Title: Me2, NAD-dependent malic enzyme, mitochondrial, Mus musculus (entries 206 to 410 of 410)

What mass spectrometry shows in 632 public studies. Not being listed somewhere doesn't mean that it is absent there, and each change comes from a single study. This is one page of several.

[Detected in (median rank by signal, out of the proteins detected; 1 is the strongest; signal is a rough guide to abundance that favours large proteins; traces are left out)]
- blood myeloid cells — rank 1800 of 6000 (1 study)
- muscle — rank 1400 of 3500 (1 study)
- lung tumor-derived cells — rank 1100 of 2000 (1 study)
- olfactory bulb — rank 1500 of 3600 (3 studies, 1100 to 1800)
- cardiac outflow tract — rank 1900 of 6200 (1 study)
- MH22a cells — rank 2000 of 6300 (1 study)
- cerebral cortex — rank 1700 of 4500 (13 studies, middle half 1400 to 2400)
- frontal cortex — rank 1900 of 5400 (2 studies, 1700 to 2000)
- glomeruli — rank 2500 of 9700 (1 study)
- Paneth cells — rank 1700 of 4600 (1 study)
- hippocampal CA pyramidal cell layer — rank 1600 of 3800 (1 study)
- cortex — rank 1700 of 4200 (3 studies, 100 to 1700)
- prefrontal cortex — rank 2000 of 5600 (4 studies, 1300 to 3000)
- bEnd.3 cells — rank 1900 of 5300 (2 studies, 1600 to 2200)
- gonadal white adipocytes — rank 2300 of 7600 (1 study)
- microglia — rank 2100 of 6000 (9 studies, middle half 1400 to 2100)
- alveolar type 2 cells — rank 1600 of 3700 (1 study)
- brain — rank 1800 of 4700 (42 studies, middle half 1400 to 2300)
- pancreatic islets — rank 2100 of 5900 (5 studies, 1500 to 2600)
- lung — rank 2100 of 5800 (17 studies, middle half 1900 to 2800)
- sciatic nerve — rank 2200 of 6400 (5 studies, 1400 to 2900)
- gonadal adipose tissue — rank 2200 of 6400 (1 study)
- CGR8 cells — rank 2200 of 6000 (1 study)
- fetal liver HSPCs — rank 1700 of 3800 (1 study)
- pancreas — rank 2300 of 7000 (3 studies, 1000 to 2500)
- C2C12 myotubes — rank 1700 of 3700 (4 studies, 1000 to 2200)
- dorsal root ganglion macrophages — rank 1200 of 1900 (1 study)
- pancreatic cancer cells — rank 2400 of 7100 (1 study)
- embryonic cerebral cortex — rank 2300 of 6200 (2 studies, 1800 to 2700)
- dentate gyrus granule cell layer — rank 1800 of 3700 (1 study)
- skin fibroblasts — rank 2100 of 5400 (1 study)
- TtT/GF cells — rank 1300 of 2000 (1 study)
- pancreatic cancer organoids — rank 2100 of 5100 (1 study)
- dentate gyrus — rank 2000 of 4700 (1 study)
- corpus callosum — rank 2100 of 5100 (2 studies, 1600 to 2500)
- lens — rank 1600 of 3100 (2 studies, 1600 to 1700)
- cerebral microvessels — rank 1400 of 2300 (1 study)
- mesangial cells — rank 1700 of 3500 (1 study)
- subcutaneous adipose tissue — rank 2400 of 6200 (2 studies, 2300 to 2400)
- cortico-hippocampal neurons — rank 1900 of 3800 (1 study)
- cultured microglia — rank 2600 of 7000 (1 study)
- muscle stem cells — rank 2400 of 5900 (2 studies, 2100 to 2700)
- hippocampus — rank 2100 of 4700 (34 studies, middle half 1700 to 2400)
- podocytes — rank 2300 of 5500 (2 studies)
- visceral adipose tissue — rank 2500 of 6400 (2 studies, 2300 to 2700)
- brainstem — rank 1800 of 3300 (1 study)
- subcutaneous white adipose tissue — rank 2500 of 6100 (3 studies, 2100 to 2600)
- skin — rank 2300 of 5500 (2 studies, 1500 to 3200)
- hippocampal neurons — rank 2700 of 7300 (2 studies, 2500 to 2900)
- kidney tubules — rank 2500 of 6100 (2 studies, 2400 to 2500)
- cerebellum — rank 2200 of 4500 (10 studies, middle half 1600 to 2400)
- tail tendon — rank 1600 of 2300 (1 study)
- abscess interface (Mus musculus with Staphylococcus aureus) — rank 1500 of 2200 (1 study)
- cortical neurons — rank 2400 of 5500 (7 studies, 1300 to 3000)
- cultured hippocampal neurons — rank 2200 of 4400 (1 study)
- spinal cord — rank 1900 of 3400 (4 studies, 1600 to 2400)
- spinal cord stem cell cultures — rank 2300 of 4900 (1 study)
- Paneth cells (Mus musculus with Salmonella enterica) — rank 2300 of 4600 (1 study)
- tenocytes — rank 2700 of 6200 (1 study)
- neural stem cells — rank 2200 of 4000 (3 studies, 1900 to 2500)
- reprogrammed hepatocytes — rank 2100 of 3800 (1 study)
- aorta — rank 2400 of 4600 (2 studies, 2200 to 2500)
- forebrain excitatory neurons — rank 2400 of 4700 (1 study)
- pluripotent stem cells — rank 3000 of 7000 (1 study)
- epididymal white adipose tissue — rank 2600 of 5500 (4 studies, 1600 to 2800)
- spinal cord neural stem cells — rank 2600 of 5400 (1 study)
- thoracic aorta — rank 3200 of 7900 (1 study)
- glomerulus — rank 2600 of 5100 (4 studies, 1400 to 3400)
- kidney glomerulus — rank 3500 of 8800 (1 study)
- glomerular endothelial cells — rank 2400 of 4000 (1 study)
- kidney — rank 2900 of 5800 (18 studies, middle half 2500 to 3200)
- brown adipose tissue — rank 3100 of 6100 (3 studies, 2600 to 4300)
- paw skin — rank 3300 of 6900 (2 studies, 3200 to 3400)
- skeletal muscle — rank 2900 of 5100 (4 studies, 870 to 4200)
- cortical GFP-negative cells — rank 2500 of 3900 (2 studies, 2100 to 3000)
- inhibitory forebrain neurons — rank 2500 of 3800 (1 study)
- heart — rank 2900 of 4900 (6 studies, 1700 to 3500)
- liver — rank 3300 of 6000 (33 studies, middle half 2400 to 4000)
- neocortex — rank 3100 of 5100 (1 study)
- cardiomyocytes — rank 3500 of 5500 (1 study)
- right atrium — rank 3500 of 5500 (2 studies, 3300 to 3700)
- diaphragm — rank 3800 of 6100 (1 study)
- adipose tissue — rank 4000 of 6500 (1 study)
- left atrium — rank 3600 of 5300 (2 studies, 3400 to 3800)
- hippocampal graft (Homo sapiens with Mus musculus) — rank 5300 of 7600 (1 study)
- mammary xenograft tumor (Homo sapiens with Mus musculus) — rank 5600 of 8300 (1 study)

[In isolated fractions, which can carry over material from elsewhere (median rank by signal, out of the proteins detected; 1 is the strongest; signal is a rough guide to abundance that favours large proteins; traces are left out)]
- small intestine, extracellular vesicles — rank 67 of 900 (1 study)
- bone marrow, membranes — rank 240 of 8500 (1 study)
- splenic dendritic cells, intracellular compartment — rank 110 of 1500 (1 study)
- retina photoreceptor segments, photoreceptor segments — rank 250 of 3000 (1 study)
- C2C12 cells, cytoplasm — rank 620 of 6900 (1 study)
- striatum, synaptic mitochondria — rank 240 of 1000 (1 study)
- iKras PDAC cells, OOPS organic phase — rank 410 of 2800 (1 study)
- small intestinal epithelial cells, membranes — rank 640 of 6400 (1 study)
- brown adipocytes, mitochondria — rank 470 of 3200 (1 study)
- brain, mitochondria — rank 430 of 2400 (3 studies, 380 to 620)
- primary myoblasts, cytoplasm — rank 610 of 3800 (1 study)
- embryonic fibroblasts, membranes — rank 600 of 3700 (1 study)
- hippocampus, synaptosomes — rank 740 of 5300 (2 studies, 500 to 980)
- cerebral cortex, synaptosomes — rank 930 of 8100 (1 study)
- mesothelial cells, membranes — rank 820 of 6000 (1 study)
- induced regulatory T cells, cell surface — rank 540 of 2400 (1 study)
- hepatic stellate cells, membranes — rank 720 of 3900 (1 study)
- retina, membranes — rank 750 of 4200 (1 study)
- inferior colliculus, synaptosome-enriched P2 fraction — rank 870 of 4700 (1 study)
- cerebral cortex, synaptoneurosomes — rank 980 of 5500 (2 studies, 670 to 1300)
- gonadal white adipocytes, culture medium — rank 1200 of 6900 (1 study)
- synaptosomes — rank 790 of 3000 (1 study)
- brain, membranes — rank 970 of 4300 (2 studies, 880 to 1100)
- striatum, synaptic membranes — rank 870 of 3000 (1 study)
- stem cells, chromatin — rank 1300 of 4600 (1 study)
- striatum, synaptosomes — rank 1700 of 7800 (1 study)
- brain microvessels, microvascular fragments — rank 2400 of 9100 (1 study)
- bone marrow, cytoplasm — rank 2200 of 8000 (1 study)
- lung, nuclear extract — rank 2200 of 7400 (1 study)

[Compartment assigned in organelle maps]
- mitochondrion — cortical neurons, primary neurons, kidney, liver, E14TG2a cells, RAW264.7 cells

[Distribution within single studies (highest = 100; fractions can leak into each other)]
- mesangial cells 100, glomerular endothelial cells 55, podocytes 49
- lung 100, spleen 65, thymus 50, kidney 25
- BV-2 cells 100, cultured microglia 57, microglia 46
- brain 100, kidney 44, liver 43
- stomach 100, large intestine 73, spleen 54, bone marrow 53, down to liver 6
- dorsal spinal cord 100, dorsal root ganglion 95, sciatic nerve 47, paw skin 24
- fractions of 4T1 cells: motile vesicles 100, blebbisomes 26, 2800 g pellet 10, large extracellular vesicles 2, down to small extracellular vesicles 1

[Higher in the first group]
- L-carnitine vs none, both under mTOR inhibitor for 5 days, in single pre-implantation mouse embryos: 2.1x (n=4)
- leukemia with heterozygous mutant IL7R vs control pro/pre-B cells, in sorted CD45-intermediate B220-intermediate IgM-negative pro- and pre-B cell precursors from bone marrow of mice: 1.7x (n=3)
- 4 weeks vs 1 week of age, in brain of C57BL/6J mice: 1.9x (n=9)
- CYLD-deficient vs wild-type, day 3 of reprogramming, in mouse embryonic fibroblasts and early iPSC colonies during reprogramming with Yamanaka factors: 1.6x (n=3)
- day 3 vs day 0 of reprogramming, wild-type, in mouse embryonic fibroblasts and early iPSC colonies during reprogramming with Yamanaka factors: 1.6x (n=3)
- day 3 vs day 0 of reprogramming, CYLD-deficient, in mouse embryonic fibroblasts and early iPSC colonies during reprogramming with Yamanaka factors: 1.6x (n=3)
- Lonp1 siRNA knockdown (48 h) vs non-targeting siRNA, in immortalized mouse embryonic fibroblasts: 1.6x (n=3)
- 72 h of epiblast-like cell induction vs untreated, in mouse embryonic stem cells (E14TG2a) differentiated towards epiblast-like cells: 1.5x (n=4)
- epiblast-like stem cells (72 h) vs 2iL ground state, in mouse E14Tg2a embryonic stem cells: 1.5x (n=3)
- 2iL to serum/LIF for 3 days vs 2iL, in mouse E14Tg2a embryonic stem cells: 1.5x (n=3)
- 2iL to serum/LIF for 7 days vs 2iL, in mouse E14Tg2a embryonic stem cells: 1.8x (n=3)
- differentiated enterocyte-like state (Wnt inhibition with IWP-2) vs crypt-like state (Wnt stimulation with CHIR99021), in mini-gut organoids grown from mouse Lgr5+ intestinal stem cells in Matrigel: 2x (n=3)
- differentiated (Wnt inhibition, IWP-2) vs crypt-like (Wnt stimulation, CHIR99021), in mini-gut organoids grown in Matrigel from mouse Lgr5+ intestinal stem cells: 2x (n=3)
- AML1-ETO-driven vs MLL-AF9-driven leukemia, in leukemia stem cell-enriched GFP+Kit+ bone marrow cells from mice transplanted with LSK cells transduced with an oncogene: 1.8x (n=4)
- CDAHFD vs regular chow, in liver of mice: 1.7x (n=6)
- hepatocyte Tsc1 knockout vs wild type, in livers of adult female mice after 24 h fasting: 1.3x (n=4)
- hepatocyte Tsc1 knockout with RagA GTP vs wild type, in livers of adult female mice after 24 h fasting: 1.3x (n=4)
- fast food-mimicking diet vs low-fat diet, both at 22 °C for 16 weeks, in liver of adult male mice: 1.6x (n=6)
- fast food-mimicking diet vs low-fat diet, both at 22 °C for 24 weeks, in liver of adult male mice: 1.7x (n=6)
- bleomycin vs saline, in Vcan heterozygous mice, in lung tissue of mice: 2.1x (n=3)
- Erk1 R84H vs wild-type Erk1, day 3, in NIH3T3 mouse fibroblast stable clones expressing human Erk1: 1.7x (n=3)
- beta-cell Vps41 knockout vs floxed control, in pancreatic islets of female mice: 1.8x (n=3)
- Mov10l1 conditional knockout vs littermate control, in testes of adult mice: 1.7x (n=5)
- NHWD870 (4 mg/kg, 3 weeks) vs untreated, in testis of six-week-old male C57 mice: 1.4x (n=3)
- old (20 months) vs young (3 months), in ventricular septum of male C57BL/6J mice: 1.6x (n=5)

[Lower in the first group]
- LPS + IL-4 stimulation vs naive, in primary B cells from mouse lymph nodes, activated in culture: 1.6x (n=3)
- blastocyst vs full-grown oocyte, in blastocysts from C57BL/6J female x PWK/PhJ male mice, cultured in vitro from 8-cell embryos vs full-grown oocytes of C57BL/6J female mice: 2.1x (n=2)
- mTOR inhibitor (5 days) vs normal E4.5, in single pre-implantation mouse embryos: 1.9x (n=4)
- Compound 27 Elovl1 inhibitor (5 days) vs vehicle, in cytoplasmic fraction of bone marrow cells from INR leukemic mice co-cultured with bone marrow endothelial cells: 1.6x (n=3)
- Compound 27 Elovl1 inhibitor (7 days) vs vehicle, in membrane fraction of bone marrow cells from INR leukemic mice co-cultured with bone marrow endothelial cells: 2.8x (n=3)
- aged vs postnatal day 25, in brain of mice: 2.3x (n=3)
- Cct8 knockout vs wild type, resting, in naive CD4 T cells sorted from lymph nodes of mice: 2.4x (n=3)
- FOXK1 overexpression vs empty vector, both activated with CD3/CD28 for 24 h, in primary CD4+ T cells from mice transduced with a Foxk1 vector vs primary CD4+ T cells from mice transduced with an empty vector: 1.5x (n=4)
- FOXK1 overexpression vs empty vector, both activated with CD3/CD28 for 48 h, in primary CD4+ T cells from mice transduced with a Foxk1 vector vs primary CD4+ T cells from mice transduced with an empty vector: 1.6x (n=4)
- NAE1 knockout vs wild type, in activated CD8+ T cells from mice: 1.8x (n=4)
- CD3/CD28 stimulation for 48 h vs not stimulated, Foxk1 knockout, in CD8+ T cells from wild-type mice: 1.6x (n=4)
- wild-type C. rodentium-attached cells (6 dpi) vs uninfected, in EpCAM+ colonic epithelial cells sorted from distal colon of C57BL/6 mice: 1.5x (n=3)
- CRM12 C. rodentium-attached cells (6 dpi) vs uninfected, in EpCAM+ colonic epithelial cells sorted from distal colon of C57BL/6 mice: 1.3x (n=3)
- Usp30 knockout vs wild type, IL-2 maintained, in in vitro activated cytotoxic T lymphocytes from mouse, maintained in IL-2: 4.6x (n=4)
- Usp30 knockout vs wild type, both restimulated with anti-CD3 for 4.5 h, in in vitro activated cytotoxic T lymphocytes from mouse, maintained in IL-2: 4.4x (n=4)
- Usp30 knockout vs wild type, both restimulated with anti-CD3 for 4.5 h plus cycloheximide, in in vitro activated cytotoxic T lymphocytes from mouse, maintained in IL-2: 4.7x (n=4)
- Hpb infection (day 14) vs naive, in control mice, in duodenum of adult MCPT5WT x ST2f/f littermate control mice: 1.9x (n=4)
- Hpb infection (day 14) vs naive, in mast cell ST2 cKO mice, in duodenum of adult MCPT5Cre x ST2f/f mast cell ST2 conditional knockout mice: 2x (n=4)
- Pam3CSK4 (100 ng/mL, 6 h) vs untreated, in immortalized bone-marrow-derived macrophages from mice: 1.9x (n=3)
- Pam3CSK4 priming then transfected Kdo2-lipid A vs untreated, in immortalized bone-marrow-derived macrophages from mice: 2.2x (n=3)
- Pam3CSK4 priming then transfected lipid IVa vs untreated, in immortalized bone-marrow-derived macrophages from mice: 4.6x (n=3)
- wild-type Citrobacter rodentium infection vs uninfected, in intestinal epithelial cells isolated from the colon of mice: 1.3x (n=2)
- 4 weeks vs 1 week of age, in liver of C57BL/6J mice: 1.9x (n=10)
- IL-4 vs untreated, in cultured primary mouse mast cells: 1.9x (n=4)
- IgE and IL-4 vs untreated, in cultured primary mouse mast cells: 1.7x (n=4)
- IL-4 and IL-33 vs untreated, in cultured primary mouse mast cells: 1.6x (n=4)
- IgE, IL-4 and IL-33 vs untreated, in cultured primary mouse mast cells: 1.5x (n=4)
- lean-mouse adipocyte EVs (ultracentrifugation) vs vehicle, in SILAC heavy-labelled mouse MIN6 insulinoma cells: 1.6x (n=4)
- 4F mini-oocytes (day 21) vs in vivo fully grown oocytes, in oocyte-like cells (mini-oocytes) induced in culture from mouse embryonic stem cells vs fully grown oocytes collected from ovaries of mice: 1.7x (n=3)
- 8F mini-oocytes (day 21) vs in vivo fully grown oocytes, in oocyte-like cells (mini-oocytes) induced in culture from mouse embryonic stem cells vs fully grown oocytes collected from ovaries of mice: 1.5x (n=3)
- 24 h activation with anti-CD3/CD28 vs resting, young mice, in naive CD4+ T cells purified from spleens of mice: 2x (n=3)
- Rho P23H/WT retinitis pigmentosa model vs wild type, in retinas of adult C57BL/6J mice: 1.7x (n=8)
- rd10 retinal degeneration vs wild type, both dark-reared, in retina of dark-reared C57BL/6J mice at about postnatal day 37: 1.9x (n=4)
- activated (CD11a-positive) vs control (CD11a-negative) CD4+ T cells, in wild-type mice, in flow-sorted splenic CD4+ T cells from Plasmodium chabaudi-infected mice at day 6 of infection: 2.1x (n=3)
- activated (CD11a-positive) vs control (CD11a-negative) CD4+ T cells, in P2rx7 knockout mice, in flow-sorted splenic CD4+ T cells from Plasmodium chabaudi-infected mice at day 6 of infection: 2.6x (n=3)
- R6/2 vs non-carrier, both with astrocyte-targeted ZFP, in striatum of mice: 19x (n=3)

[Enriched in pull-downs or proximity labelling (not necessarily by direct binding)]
- Twinkle-APEX2 vs empty vector, in APEX2 proximity-labelling streptavidin pull-downs from mouse C2C12 myoblasts: quantified only in Twinkle-APEX2 (n=3)
- Twinkle-K320E-APEX2 vs empty vector, in APEX2 proximity-labelling streptavidin pull-downs from mouse C2C12 myoblasts: quantified only in K320E-APEX2 (n=3)
- Advillin-Cre TurboID vs Cre-negative control, both given biotin water, in streptavidin pull-downs from L3-L5 dorsal root ganglia of adult mice fed biotin water: quantified only in TurboID neurons (n=8)
- SSBP1 antibody vs PABPC1 antibody, in antibody-guided proximity-labeling pull-downs from mouse RAW264.7 macrophage cells: 3x (n=3)

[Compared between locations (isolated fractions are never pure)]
- MoVes vs small EVs, in extracellular vesicles from mouse 4T1 breast cancer cells: 140x higher (n=3)
- MoVes vs large EVs, in extracellular vesicles from mouse 4T1 breast cancer cells: 38x higher (n=3)
- kidney vs brain, in Mus musculus: 2.1x lower (n=2)
- kidney vs brain, in Mus musculus: 2.3x lower (n=2)
- kidney vs liver, ZT10, in Mus musculus nuclear extract: 1.9x higher (n=3)
- liver vs brain, in Mus musculus: 2.7x lower (n=2)
- liver vs brain, in Mus musculus: 2.3x lower (n=2)
- lung vs kidney, in Mus musculus: 3.6x higher (n=3)
- lung vs liver, ZT7, in Mus musculus nuclear extract: 14x higher (n=3)
- lung vs liver, ZT10, in Mus musculus nuclear extract: 4.1x higher (n=3)
- mesangial cells vs endothelial cells, in Mus musculus: 1.8x higher (n=5)
- sorted mast cells vs total peritoneal exudate cells, in Mus musculus: 1.9x higher (n=6)
- outer nuclear layer vs photoreceptor segments, in control mice, in Mus musculus: 6.9x lower (n=6)
- epithelial cell-enriched fraction vs whole jejunum tissue, in Mus musculus: 2.5x higher (n=9)
- TIS vs parental cell lysate, in Mus musculus T-cell blasts: 12x lower (n=3)
- exosomes vs parental cell lysate, in Mus musculus T-cell blasts: 17x lower (n=3)
- exosomes vs parental cell lysate, in Mus musculus T-cell blasts: 9.6x lower (n=3)